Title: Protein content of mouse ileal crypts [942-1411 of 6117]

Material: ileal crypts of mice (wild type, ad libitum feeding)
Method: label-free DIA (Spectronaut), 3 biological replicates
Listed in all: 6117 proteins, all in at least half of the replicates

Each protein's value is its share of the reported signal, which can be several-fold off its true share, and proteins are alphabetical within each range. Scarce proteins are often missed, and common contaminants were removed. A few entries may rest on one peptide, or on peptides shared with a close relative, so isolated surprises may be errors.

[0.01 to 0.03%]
Abce1
Abcg2
Abcg5
Abhd11
Acaa1b
Acad8
Acad9
Acat2
Ace
Acin1
Aco1
Acox1
Acp1
Acsf2
Acsl1
Acss1
Add1
Adh4
Adissp
Afdn
Afg3l2
Agpat1
Aimp2
Aldh16a1
Aldh1l1
Alox5ap
Alyref
Ano10
Anp32a
Anp32b
Anxa7
Ap1m1
Ap1m2
Ap2a1
Ap2a2
Ap3b1
Apbb1ip
Apex1
Apoa1
Apob
Apool
Arf6
Armc10
Arpc5
Asah1
Ass1
Atad3a
Atox1
Atp5me
Atp5mk
Atp6v0a2
Atp6v1f
Auh
Aup1
B4galnt1
Bak1
Bcat2
Bclaf1
Blvra
Bola2
Bphl
Btf3
Bzw1
C1galt1
C1galt1c1
Ca4
Cad
Calml4
Capn13
Capn7
Capzb
Cask
Casp3
Casp8
Cbx1
Cbx5
Ccar1
Cdc37
Cdk1
Cdv3
Cgn
Chd4
Chmp4b
Chmp5
Cldn15
Clptm1
Cltb
Cluh
Cmas
Cndp2
Cnn1
Cope
Coro1b
Cox7a1
Cpox
Cpsf6
Cpt1a
Creld2
Cryzl2
Cth
Ctsa
Ctsc
Ctss
Ctsz
Cttn
Cyp4f3
Dbt
Ddx19a
Ddx39a
Ddx46
Defa23
Dera
Derl2
Dhcr7
Dhfr
Dlg1
Dnaja1
Dnaja3
Dnajb11
Dnm1l
Dpm1
Dpm3
Dpp3
Dpp4
Dpysl2
Dsc2
Duoxa2
Ebp
Ech1
Efhd2
Ehd4
Ehhadh
Eif2s3x
Eif3d
Eif3e
Eif3f
Eif3g
Eif3i
Eif3j1/Eif3j2
Eif3l
Eif4a2
Elob
Emc2
Emc4
Eml4
Enpep
Epb41l3
Epcam
Eps8
Erap1
Erbb2
Erlin2
Ethe1
Ezr
Faah
Fabp2
FAM120A
Fam162a
Fasn
Fermt2
Flad1
Flnc
G3bp1
G6pdx
Gale
Galk1
Galnt4
Gcg
Gfm1
Glb1
Glod4
Glrx3
Gls
Glyr1
Gmps
Gna13
Gnai2
Gnai3
Gne
Gpd2
Gpi
Grhpr
Grm7
Grpel1
Gsdmc4
Gsn
Gtf3c5
H2-DMa
H2-K1
H2ac21
Hcfc1
Hdgfl2
Hectd1
Hexb
Hmgb3
Hnrnpdl
Hnrnph1
Htra2
Iars2
Ilf3
Ilk
Ilvbl
Iqgap2
Irgm1
Itgb1
Jpt2
Kctd12
Keap1
Khdrbs1
Kif23
Ktn1
Kyat3
Lamp1
Lamtor1
Larp4
Letm1
Lig1
Lpcat3
Lrrc47
Lsm7
Lsm8
Lypla2
Magoh
Magt1
Man2a1
Mapre1
Marcks
Mars1
Mcm2
Mcm4
Mcm5
Mcm6
Mgst1
Mmp7
Mogat2
Mrpl21
Mrpl24
Mrpl27
Mrpl38
Mrpl45
Mrpl51
Mrpl53
Mrps34
Mrps5
Ms4a10
Mtdh
Mtpn
Mtrex
Mydgf
Myo7b
Naga
Nap1l1
Ncstn
Ndrg1
Ndufa1
Ndufa9
Ndufb1
Ndufb6
Ndufb7
Ndufc2
Ndufs3
Ndufs4
Ndufs6
Ndufs7
Ndufv3
Nectin2
Nherf1
Nif3l1
Nop10
Nop58
Npc2
Npepps
Npm3
Nsfl1c
Nsun2
Nudt21
Nup98
Ociad1
Ociad2
Ola1
Olfm4
Opa1
Os9
Osbpl8
Oxct1
Oxsr1
P01746 Ig heavy chain V region 93G7
Pabpn1
Pacsin2
Paics
Pak1
Paox
Papss1
Pc
Pdap1
Pdia5
Pepd
Pgm2
Pgp
Phf5a
Pithd1
Plbd1
Plgrkt
Plin3
Plpbp
Pls1
Plxna3
Plxnb2
Pof1b
Poldip3
Polr2c
Pon2
Ppa2
Ppid
Ppp1cb
Ppp1cc
Ppp2r1a
Praf2
Prdx4
Prep
Prmt1
Prpf40a
Prpf6
Psma2
Psma3
Psmb7
Psmc3
Psmc5
Psmc6
Psmd1
Psmd13
Psmd2
Psmd3
Psmd4
Psmd8
Psme2
Ptges3
Ptpn3
Puf60
Pura
Pycard
Pycr2
Rab14
Rabac1
Rad21
Rangap1
Rap1b
Rbbp7
Rbm14
Rdh11
Recql
Reps1
Rer1
Rhog
Rmdn3
Rnmt
Rpl29
Rps17
Rps6ka1
Rrp1
Rsu1
RTRAF
Ruvbl1
Safb
Samhd1
Sap18
Sar1b
Sarnp
Sdf2l1
Sec11a
Sec13
Sec23b
Sephs2
Serpinb6
Set
Sf3b6
Sh3bgrl3
Shkbp1
Sidt2
Sin3a
Slc25a12
Slc25a20
Slc25a24
Slc25a4
Slc27a4
Slc35a2
Slc35a3
Slc39a11
Slc44a4
Slc4a1
Slc4a2
Slc5a1
Slc67a1
Slc6a19
Slk
Smu1
Snrnp200
Snrnp40
Snrpa1
Snrpe
Snrpg
Snw1
Son
Sort1
Srp54
Srp68
Srpra
Srrm1
Srsf3
Srsf6
Sts
Stt3b
Stx7
Sugt1
Sult1b1
Supt16h
Tapbpl
Tbca
Tcerg1
Tfam
Tfrc
Thop1
Timm8a1
Timm8b
Tmco1
Tmed2
Tmem11
Tmem126b
Tmem214
Tmx1
Tomm22
Tomm5
Tpd52l2
Tpm1
Tpm4
Tuba1c
Twf2
Txnrd1
U2af1
Uap1
Uba2
Ube2k
Ube2l3
Ubfd1
Ubp1
Uchl5
Ufc1
Ugp2
Upf1
Uqcc6
Usp10
Usp14
Usp19
Vapb
Vasp
Vcpip1
Vim
Vps26a
Vps29
Vps35
Vwa8
Wls
Xdh
Xpnpep1
Yars1
Ybx3
Yipf3
Yipf4
Yme1l1
Zdhhc13